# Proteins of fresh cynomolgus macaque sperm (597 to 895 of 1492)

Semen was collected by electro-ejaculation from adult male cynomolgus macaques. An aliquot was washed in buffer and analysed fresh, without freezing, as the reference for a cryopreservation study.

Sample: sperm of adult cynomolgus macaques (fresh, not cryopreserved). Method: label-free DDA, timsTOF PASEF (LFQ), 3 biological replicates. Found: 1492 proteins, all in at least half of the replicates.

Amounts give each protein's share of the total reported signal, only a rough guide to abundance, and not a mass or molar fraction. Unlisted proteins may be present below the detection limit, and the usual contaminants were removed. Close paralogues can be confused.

597. IRGC (IRG-type G domain-containing protein) [200 ppm]
598. C9orf135 (C9orf135 isoform 1(predicted)) [200 ppm]
599. C4orf45 (Chromosome 4 open reading frame 45(predicted)) [200 ppm]
600. C1orf158 (C1orf158 isoform 1(predicted)) [200 ppm]
601. PSMD3 (PCI domain-containing protein) [190 ppm]
602. A0A2K5VHE3 (ABC transporter domain-containing protein) [190 ppm]
603. A0A2K5X376 (Serine/threonine-protein phosphatase) [190 ppm]
604. AQP7 (Aquaporin-7) [190 ppm]
605. CCDC27 (Coiled-coil domain containing 27(predicted)) [190 ppm]
606. CYB5D1 (Cytochrome b5 heme-binding domain-containing protein) [190 ppm]
607. AK2 (Adenylate kinase 2, mitochondrial) [190 ppm]
608. SLC44A5 (Choline transporter-like protein 5) [190 ppm]
609. G7PRG8 (Proteasome subunit beta) [190 ppm]
610. ATP5F1D (ATP-synt_DE_N domain-containing protein) [190 ppm]
611. WBP2NL (Postacrosomal sheath WW domain-binding protein) [190 ppm]
612. ARHGDIA (Rho GDP-dissociation inhibitor 1) [190 ppm]
613. PDIA3 (Protein disulfide-isomerase) [190 ppm]
614. A0A2K5U7X2 (Peptidase S1 domain-containing protein) [190 ppm]
615. PPIB (Peptidyl-prolyl cis-trans isomerase) [190 ppm]
616. RSPH14 (RSPH14 isoform 2(predicted)) [190 ppm]
617. RIBC2 (RIB43A domain with coiled-coils 2(predicted)) [190 ppm]
618. TSPAN16 (Tetraspanin(predicted)) [190 ppm]
619. SPATA6 (SPATA6 domain-containing protein) [180 ppm]
620. PAOX (Amino_oxidase domain-containing protein) [180 ppm]
621. TRNT1 (tRNA-nucleotidyltransferase 1, mitochondrial(predicted)) [180 ppm]
622. MYH9 (Myosin-9(predicted)) [180 ppm]
623. CBR4 (Carbonyl reductase 4(predicted)) [180 ppm]
624. DPP7 (Dipeptidyl peptidase 2 preproprotein(predicted)) [180 ppm]
625. NDUFB5 (NADH dehydrogenase [ubiquinone] 1 beta subcomplex subunit 5, mitochondrial) [180 ppm]
626. CTSB (Cathepsin B) [180 ppm]
627. CCDC39 (CCDC39 isoform 4(predicted)) [180 ppm]
628. CFAP91 (Cilia- and flagella-associated protein 91) [180 ppm]
629. AFG3L2 (AAA domain-containing protein) [180 ppm]
630. LZTFL1 (Leucine zipper transcription factor-like protein 1) [180 ppm]
631. UCHL1 (Ubiquitin carboxyl-terminal hydrolase isozyme L1) [180 ppm]
632. TAMM41 (Phosphatidate cytidylyltransferase, mitochondrial) [180 ppm]
633. SERPING1 (SERPIN domain-containing protein) [180 ppm, found in 2 of 3]
634. C4orf47 (Chromosome 4 open reading frame 47(predicted)) [180 ppm]
635. A0A2K5TJQ0 (Mitochondrial import inner membrane translocase subunit TIM44) [180 ppm]
636. TEX37 (Testis expressed 37(predicted)) [180 ppm]
637. CFAP61 (DUF4821 domain-containing protein) [180 ppm]
638. EEF1G (Elongation factor 1-gamma) [180 ppm]
639. NUP93 (Nuclear pore complex protein Nup93) [180 ppm]
640. BPNT1 (3(2), 5-bisphosphate nucleotidase 1(predicted)) [180 ppm]
641. A0A2K5WY66 (Ribonuclease T2(predicted)) [180 ppm]
642. HSDL2 (SCP2 domain-containing protein) [180 ppm]
643. CNDP2 (M20_dimer domain-containing protein) [170 ppm]
644. HIST1H2BD (Histone H2B) [170 ppm]
645. A0A2K5VAP6 (SPATA31D1 isoform 1(predicted)) [170 ppm]
646. LEXM (LEXM isoform 1(predicted)) [170 ppm]
647. CFAP65 (MSP domain-containing protein) [170 ppm]
648. PDP1 (PPM-type phosphatase domain-containing protein) [170 ppm]
649. COX2 (Cytochrome c oxidase subunit 2) [170 ppm]
650. A0A2K5VT74 (Aldedh domain-containing protein) [170 ppm]
651. IMPA1 (Inositol-1-monophosphatase) [170 ppm]
652. CSTB (Cystatin domain-containing protein) [170 ppm, found in 2 of 3]
653. PSMD4 (VWFA domain-containing protein) [170 ppm]
654. A0A2K5TWR3 (Tubulin beta chain) [170 ppm]
655. C8orf82 (UPF0598 protein C8orf82(predicted)) [170 ppm]
656. G7NTV6 (Histone H3) [170 ppm]
657. KARS (Lysine--tRNA ligase) [170 ppm]
658. TUBA1B (Tubulin alpha-1B chain) [170 ppm]
659. G7P9E2 (Macaca fascicularis brain cDNA clone: QflA-19033, similar to human milk fat globule-EGF factor 8 protein (MFGE8), mRNA, RefSeq: NM_005928.1) [170 ppm]
660. CD177 (CD177 molecule(predicted)) [170 ppm]
661. CPA5 (Carboxypeptidase A5) [170 ppm]
662. A0A2K5UGX8 (Ig-like domain-containing protein) [170 ppm, found in 2 of 3]
663. G8F2T1 (Proteasome subunit alpha type) [170 ppm]
664. A0A2K5TMW5 (V-type proton ATPase catalytic subunit A(predicted)) [170 ppm]
665. DMBT1 (Deleted in malignant brain tumors 1) [170 ppm]
666. SLCO6A1 (Solute carrier organic anion transporter family member) [170 ppm]
667. ACTR1A (Alpha-centractin) [160 ppm]
668. TRIML1 (Tripartite motif family like 1(predicted)) [160 ppm]
669. DEFB135 (Beta-defensin) [160 ppm]
670. SPEF2 (Calponin-homology (CH) domain-containing protein) [160 ppm]
671. TEX26 (Testis expressed 26(predicted)) [160 ppm]
672. CFAP69 (Cilia- and flagella-associated protein 69(predicted)) [160 ppm]
673. LELP1 (Late cornified envelope-like proline-rich protein 1) [160 ppm]
674. A0A2K5VTS2 (NifU_N domain-containing protein) [160 ppm]
675. STKLD1 (Serine/threonine kinase-like domain-containing protein STKLD1) [160 ppm]
676. NDRG3 (NDRG family member 3(predicted)) [160 ppm]
677. DEFB132 (Beta-defensin 132) [160 ppm]
678. A0A2K5UJD0 (Ubiquitin-like domain-containing protein) [160 ppm]
679. ELOC (Skp1_POZ domain-containing protein) [160 ppm]
680. ALDH6A1 (Aldedh domain-containing protein) [160 ppm]
681. PLBD2 (Phospholipase B-like) [160 ppm]
682. CFAP161 (Cilia and flagella associated protein 161(predicted)) [160 ppm]
683. MNS1 (Meiosis-specific nuclear structural protein 1) [160 ppm]
684. PRSS54 (Peptidase S1 domain-containing protein) [160 ppm]
685. A0A2K5VXK2 (Cancer/testis antigen 47B(predicted)) [160 ppm]
686. CCDC168 (CCDC168 isoform 1(predicted)) [160 ppm]
687. DHRS11 (Dehydrogenase/reductase 11(predicted)) [150 ppm]
688. G7NYS0 (Protein phosphatase inhibitor 2(predicted)) [150 ppm]
689. A0A2K5UWS0 (Acyl-coenzyme A thioesterase 2, mitochondrial(predicted)) [150 ppm]
690. ETFDH (4Fe-4S ferredoxin-type domain-containing protein) [150 ppm]
691. A0A2K5TP10 (Ig-like domain-containing protein) [150 ppm]
692. BCKDHA (2-oxoisovalerate dehydrogenase subunit alpha, mitochondrial) [150 ppm]
693. LMNTD2 (LTD domain-containing protein) [150 ppm]
694. ALDH1A1 (Aldehyde dehydrogenase 1A1) [150 ppm]
695. G7Q1B4 (CKLF like MARVEL transmembrane domain containing 2(predicted)) [150 ppm]
696. FABP3 (FABP domain-containing protein) [150 ppm]
697. SEPT10 (Septin-type G domain-containing protein) [150 ppm]
698. GSTM5 (Glutathione S-transferase) [150 ppm]
699. A0A2K5V7P8 (Testis expressed basic protein 1(predicted)) [150 ppm]
700. GLO1 (Lactoylglutathione lyase) [150 ppm]
701. ACAD10 (Acyl-CoA dehydrogenase family member 10(predicted)) [150 ppm]
702. PSMB4 (Proteasome subunit beta) [150 ppm]
703. SSNA1 (Sjoegren syndrome nuclear autoantigen 1(predicted)) [150 ppm]
704. ADSL (Adenylosuccinate lyase) [150 ppm]
705. PLCZ1 (1-phosphatidylinositol 4,5-bisphosphate phosphodiesterase zeta-1) [150 ppm]
706. SPATA32 (Spermatogenesis associated 32(predicted)) [150 ppm]
707. ALMS1 (ALMS_motif domain-containing protein) [140 ppm]
708. LRRC18 (Leucine rich repeat containing 18(predicted)) [140 ppm]
709. CCDC65 (Dynein regulatory complex subunit 2) [140 ppm]
710. IQCG (Dynein regulatory complex protein 9) [140 ppm]
711. A0A2K5UMG1 (Gamma-glutamyltranspeptidase 1(predicted)) [140 ppm]
712. OPLAH (5-oxoprolinase(predicted)) [140 ppm]
713. SLC25A12 (SLC25A12 isoform 1(predicted)) [140 ppm]
714. A0A2K5W3Q6 (Protein FAM183B(predicted)) [140 ppm]
715. PSMC1 (AAA domain-containing protein) [140 ppm]
716. ERLIN2 (PHB domain-containing protein) [140 ppm]
717. DCDC2C (Doublecortin domain containing 2C(predicted)) [140 ppm]
718. A0A2K5WQA9 (PUDP isoform 4(predicted)) [140 ppm]
719. COASY (CTP_transf_like domain-containing protein) [140 ppm]
720. BTBD16 (BTB/POZ domain-containing protein 16) [140 ppm]
721. CSNK1A1 (Protein kinase domain-containing protein) [140 ppm]
722. STX2 (t-SNARE coiled-coil homology domain-containing protein) [140 ppm]
723. A0A2K5UE84 (CAPNS1 isoform 6(predicted)) [140 ppm]
724. CCDC113 (DUF4201 domain-containing protein) [140 ppm]
725. KCNU1 (Potassium channel subfamily U member 1) [140 ppm]
726. BCS1L (BCS1 homolog, ubiquinol-cytochrome c reductase complex chaperone(predicted)) [140 ppm]
727. AKAP14 (A-kinase anchor protein 14(predicted)) [140 ppm]
728. HSD17B8 (17-beta hydroxysteroid dehydrogenase 8) [130 ppm]
729. SLC26A8 (Testis anion transporter 1) [130 ppm]
730. MARCH5 (RING-CH-type domain-containing protein) [130 ppm]
731. Q4R4J3 (Brain cDNA, clone: QtrA-11250, similar to human tyrosine 3-monooxygenase/tryptophan 5-monooxygenaseactivation protein, epsilon polypeptide (YWHAE)) [130 ppm]
732. A0A2K5V3V8 (PCI domain-containing protein) [130 ppm]
733. A0A2K5TK27 (Tr-type G domain-containing protein) [130 ppm]
734. XPO1 (Importin N-terminal domain-containing protein) [130 ppm]
735. CLEC3B (C-type lectin domain-containing protein) [130 ppm]
736. AK3 (GTP:AMP phosphotransferase AK3, mitochondrial) [130 ppm]
737. IVD (Isovaleryl-CoA dehydrogenase(predicted)) [130 ppm]
738. AXDND1 (Axonemal dynein light chain domain-containing protein 1) [130 ppm]
739. MCCC2 (Methylcrotonoyl-CoA carboxylase beta chain, mitochondrial(predicted)) [130 ppm]
740. MCCC1 (Methylcrotonoyl-CoA carboxylase subunit alpha, mitochondrial(predicted)) [130 ppm]
741. TMEM89 (Transmembrane protein 89(predicted)) [130 ppm]
742. NIT2 (CN hydrolase domain-containing protein) [130 ppm]
743. ACO1 (Aconitase 1(predicted)) [130 ppm]
744. NDUFB6 (NADH dehydrogenase [ubiquinone] 1 beta subcomplex subunit 6 isoform 1(predicted)) [130 ppm]
745. ROPN1L (Ropporin-1-like protein(predicted)) [130 ppm]
746. HSP90B1 (Endoplasmin) [130 ppm]
747. A0A2K5VMF6 (S-(hydroxymethyl)glutathione dehydrogenase) [130 ppm]
748. A0A2K5VTL8 (calcium-activated chloride channel regulator 1-like(predicted)) [130 ppm, found in 2 of 3]
749. IQGAP1 (Ras GTPase-activating-like protein IQGAP1(predicted)) [130 ppm]
750. CCDC116 (Coiled-coil domain-containing protein 116) [130 ppm]
751. CHIT1 (Chitin-binding type-2 domain-containing protein) [120 ppm]
752. AKR7A2 (Aldo_ket_red domain-containing protein) [120 ppm]
753. ACTN4 (Actinin alpha 4 isoform 1 (Fragment)(predicted)) [120 ppm]
754. C20orf85 (Chromosome 20 open reading frame 85(predicted)) [120 ppm]
755. ADRM1 (RPN13_C domain-containing protein) [120 ppm]
756. RMDN1 (Regulator of microtubule dynamics protein 1(predicted)) [120 ppm]
757. CCDC42 (DUF4200 domain-containing protein) [120 ppm]
758. AP1B1 (AP complex subunit beta) [120 ppm]
759. C2CD6 (C2 calcium dependent domain containing 6(predicted)) [120 ppm]
760. A0A2K5W7C3 (Transaldolase) [120 ppm]
761. OXSM (3-oxoacyl-[acyl-carrier-protein] synthase, mitochondrial) [120 ppm]
762. SHMT1 (Serine hydroxymethyltransferase) [120 ppm]
763. BDH1 (D-beta-hydroxybutyrate dehydrogenase, mitochondrial(predicted)) [120 ppm]
764. PSMD5 (26S proteasome non-ATPase regulatory subunit 5) [120 ppm]
765. IL1A (Interleukin-1 alpha) [120 ppm]
766. DDI1 (Protein DDI1 homolog 1) [120 ppm]
767. ESD (S-formylglutathione hydrolase) [120 ppm]
768. NAGA (Alpha-galactosidase) [120 ppm]
769. IQCA1L (ATPase_AAA_core domain-containing protein) [120 ppm]
770. L2HGDH (DAO domain-containing protein) [120 ppm]
771. A0A2K5X5E8 (Membrane spanning 4-domains A14(predicted)) [120 ppm]
772. CCDC114 (Coiled-coil domain containing 114(predicted)) [120 ppm]
773. C9orf24 (Chromosome 9 open reading frame 24(predicted)) [120 ppm]
774. A0A2K5WLY5 (Endophilin-A3(predicted)) [110 ppm]
775. NUP54 (Nucleoporin p54(predicted)) [110 ppm]
776. A0A2K5VM63 (Programmed cell death 5(predicted)) [110 ppm]
777. GARIN2 (Golgi-associated RAB2 interactor protein 2) [110 ppm]
778. PHOSPHO1 (PHOSPHO1 isoform 5(predicted)) [110 ppm]
779. PNPLA8 (PNPLA domain-containing protein) [110 ppm]
780. A0A2K5X3S8 (CKLF-like MARVEL transmembrane domain-containing protein 1(predicted)) [110 ppm]
781. CD320 (NADH dehydrogenase [ubiquinone] 1 alpha subcomplex subunit 7) [110 ppm]
782. MMEL1 (Membrane metalloendopeptidase like 1(predicted)) [110 ppm]
783. ACAD8 (Isobutyryl-CoA dehydrogenase, mitochondrial(predicted)) [110 ppm]
784. PFN1 (Profilin) [110 ppm, found in 2 of 3]
785. TEX101 (Testis expressed 101) [110 ppm]
786. CST6 (Cystatin domain-containing protein) [110 ppm]
787. C2orf73 (C2orf73 isoform 4(predicted)) [110 ppm]
788. CSNK1G2 (Protein kinase domain-containing protein) [110 ppm]
789. LYRM4 (LYR motif-containing protein 4 isoform 1(predicted)) [110 ppm]
790. STAT1 (Signal transducer and activator of transcription) [110 ppm]
791. PATE1 (Prostate and testis expressed 1(predicted)) [110 ppm]
792. ANXA4 (Annexin) [110 ppm]
793. C1QBP (Complement component 1 Q subcomponent-binding protein, mitochondrial(predicted)) [110 ppm]
794. TSNAX (Translin-associated protein X) [110 ppm]
795. CANX (Calnexin(predicted)) [110 ppm]
796. SLC25A1 (Tricarboxylate transport protein, mitochondrial(predicted)) [110 ppm]
797. QtsA-12155 (Uncharacterized protein C6orf163 homolog) [110 ppm]
798. A0A2K5V3U5 (Cytochrome c oxidase subunit 6A, mitochondrial) [110 ppm, found in 2 of 3]
799. SIAE (SASA domain-containing protein) [110 ppm]
800. GML (UPAR/Ly6 domain-containing protein) [110 ppm]
801. C1orf189 (C1orf189 isoform 1(predicted)) [110 ppm]
802. A0A2K5VVQ5 (MSP domain-containing protein) [110 ppm]
803. CFAP54 (CFAP54 isoform 1(predicted)) [110 ppm]
804. HTRA2 (PDZ domain-containing protein) [100 ppm, found in 2 of 3]
805. ATP6V1B2 (ATPase H+ transporting V1 subunit B2(predicted)) [100 ppm]
806. HAGH (Hydroxyacylglutathione hydrolase, mitochondrial) [100 ppm]
807. IZUMO1 (Izumo-Ig domain-containing protein) [100 ppm]
808. A0A2K5U4P3 (Beta-hexosaminidase) [100 ppm]
809. EFCAB1 (EF-hand calcium-binding domain-containing protein 1(predicted)) [100 ppm]
810. CFAP184 (Cilia- and flagella-associated protein 184) [100 ppm]
811. THEGL (Theg spermatid protein like(predicted)) [100 ppm]
812. WDR66 (WD_REPEATS_REGION domain-containing protein) [100 ppm]
813. SERPINB1 (SERPIN domain-containing protein) [100 ppm]
814. PDE10A (Phosphodiesterase) [100 ppm]
815. STPG1 (O(6)-methylguanine-induced apoptosis 2(predicted)) [100 ppm]
816. A0A2K5X526 (EF-hand calcium binding domain 2(predicted)) [100 ppm]
817. NDUFA2 (NADH dehydrogenase [ubiquinone] 1 alpha subcomplex subunit 2) [100 ppm]
818. RHOC (Rho-related GTP-binding protein RhoC(predicted)) [100 ppm]
819. A0A2K5TYK0 (MPN domain-containing protein) [100 ppm]
820. PPP2R5A (Serine/threonine-protein phosphatase 2A 56 kDa regulatory subunit) [100 ppm]
821. CFAP126 (Cilia and flagella associated protein 126(predicted)) [100 ppm]
822. NAE1 (NEDD8-activating enzyme E1 regulatory subunit) [100 ppm]
823. BOLA3 (BolA family member 3(predicted)) [100 ppm]
824. ISCA1 (Iron-sulfur cluster assembly 1 homolog, mitochondrial) [100 ppm]
825. NT5E (5-nucleotidase ecto(predicted)) [100 ppm]
826. OAZ3 (Ornithine decarboxylase antizyme 3) [100 ppm, found in 2 of 3]
827. ACTR3 (ARP3 actin-related protein 3 homolog (Yeast), isoform CRA_a(predicted)) [100 ppm]
828. PRSS8 (Peptidase S1 domain-containing protein) [100 ppm]
829. SAMD15 (Sterile alpha motif domain-containing protein 15) [100 ppm]
830. C3orf20 (FAM194 domain-containing protein) [100 ppm]
831. MMAB (Corrinoid adenosyltransferase) [100 ppm]
832. NUP188 (Nucleoporin NUP188 homolog(predicted)) [99 ppm]
833. TMPRSS12 (Peptidase S1 domain-containing protein) [99 ppm]
834. I7GA11 (CUE domain-containing protein) [99 ppm]
835. MORN5 (MORN repeat-containing protein 5(predicted)) [99 ppm]
836. THBS1 (Thrombospondin-1(predicted)) [99 ppm]
837. TTC29 (Tetratricopeptide repeat protein 29) [99 ppm]
838. MARS2 (tRNA-synt_1g domain-containing protein) [98 ppm]
839. CFAP157 (CFAP157 isoform 4(predicted)) [98 ppm]
840. CFAP53 (Coiled-coil domain-containing protein 11(predicted)) [98 ppm]
841. OTUB2 (OTU domain-containing protein) [98 ppm]
842. CBR1 (Carbonyl reductase [NADPH] 1) [98 ppm]
843. CFAP68 (Cilia- and flagella-associated protein 68) [97 ppm]
844. PATE4 (Prostate and testis expressed 4(predicted)) [97 ppm]
845. CPVL (Carboxypeptidase) [97 ppm]
846. A0A2K5U1N3 (voltage-dependent anion-selective channel protein 1(predicted)) [97 ppm]
847. A0A2K5USW4 (Acylphosphatase) [96 ppm]
848. NMNAT3 (Nicotinamide-nucleotide adenylyltransferase) [96 ppm]
849. SPATA4 (Calponin-homology (CH) domain-containing protein) [96 ppm]
850. TSSK6 (Protein kinase domain-containing protein) [95 ppm]
851. A0A2K5WN01 (DDT isoform 2(predicted)) [95 ppm]
852. TLN1 (Talin-1(predicted)) [94 ppm]
853. A0A2K5U0B5 (Protein FAM75A1 (Fragment)(predicted)) [94 ppm]
854. DNAJA3 (Tumorous imaginal discs protein Tid56-like protein(predicted)) [94 ppm]
855. IDE (Insulin-degrading enzyme(predicted)) [94 ppm]
856. PFN3 (Profilin) [93 ppm]
857. LRRD1 (Leucine-rich repeat and death domain-containing protein 1) [93 ppm]
858. GLRX3 (Glutaredoxin 3(predicted)) [93 ppm]
859. PHPT1 (14 kDa phosphohistidine phosphatase isoform 3(predicted)) [93 ppm]
860. ACACB (Acetyl-CoA carboxylase beta(predicted)) [92 ppm]
861. CCDC7 (Coiled-coil domain-containing protein 7) [92 ppm]
862. PDCD6IP (BRO1 domain-containing protein) [92 ppm]
863. A0A2K5TSZ1 (Mitochondrial-processing peptidase subunit beta(predicted)) [92 ppm]
864. CSE1L (Importin N-terminal domain-containing protein) [91 ppm]
865. PCBP1 (poly(RC)-binding protein 1 isoform X2(predicted)) [91 ppm]
866. RAB4B (HCG1995540, isoform CRA_c(predicted)) [90 ppm]
867. CALR (Calreticulin) [90 ppm, found in 2 of 3]
868. PPIL6 (Peptidyl-prolyl cis-trans isomerase) [90 ppm]
869. VWA8 (VWFA domain-containing protein) [90 ppm]
870. ALDH5A1 (Succinate-semialdehyde dehydrogenase) [90 ppm]
871. A0A2K5WXL0 (NADH dehydrogenase [ubiquinone] 1 alpha subcomplex subunit 6 (Fragment)(predicted)) [89 ppm]
872. G7PJ73 (PDZ domain-containing protein) [89 ppm]
873. CFL1 (Cofilin-1) [89 ppm, found in 2 of 3]
874. MGST3 (Macaca fascicularis brain cDNA clone: QmoA-11786, similar to human microsomal glutathione S-transferase 3 (MGST3), mRNA, RefSeq: NM_004528.2) [89 ppm]
875. GLRX5 (Glutaredoxin domain-containing protein) [88 ppm]
876. AIFM1 (Apoptosis-inducing factor 1, mitochondrial isoform 2(predicted)) [88 ppm]
877. MMUT (Methylmalonyl-CoA mutase, mitochondrial) [88 ppm]
878. CHCHD6 (MICOS complex subunit) [88 ppm]
879. EFCAB3 (EF-hand calcium binding domain 3(predicted)) [88 ppm]
880. FUCA1 (Tissue alpha-L-fucosidase) [87 ppm]
881. GARIN5B (FAM71E2 isoform 1(predicted)) [87 ppm]
882. FAM205C (DUF4599 domain-containing protein) [87 ppm]
883. G7PL60 (NIF3-like protein 1) [87 ppm]
884. HERC4 (HECT domain-containing protein) [87 ppm]
885. TXNRD1 (Thioredoxin reductase 1(predicted)) [87 ppm]
886. G7PWP2 (Peptidyl-prolyl cis-trans isomerase) [86 ppm]
887. UBE4A (U-box domain-containing protein) [86 ppm]
888. PIGR (PIGR isoform 1(predicted)) [86 ppm, found in 2 of 3]
889. TCP11 (TCP11 isoform 3(predicted)) [86 ppm]
890. SPATA45 (Spermatogenesis associated 45) [85 ppm]
891. ATOX1 (HMA domain-containing protein) [85 ppm]
892. PPP1CB (Serine/threonine-protein phosphatase) [85 ppm]
893. A0A2K5WQ27 (RAB4A, member RAS oncogene family(predicted)) [85 ppm]
894. ANKRD45 (ANK_REP_REGION domain-containing protein) [85 ppm]
895. MROH8 (MROH8 isoform 1(predicted)) [85 ppm]